**17,18-EpETE**

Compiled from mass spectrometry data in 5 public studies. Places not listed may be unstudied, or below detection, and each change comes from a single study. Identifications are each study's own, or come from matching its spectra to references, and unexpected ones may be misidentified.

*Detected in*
- blood plasma (Homo sapiens)  2 studies
- heart (Mus musculus)  1 study
- lung (Mus musculus)  1 study
- liver (Mus musculus)  1 study

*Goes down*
- liver of 16-week-old C3H mice | tx-j Atp7b mutant (Wilson disease model) vs C3H control | 1.8x (n=12)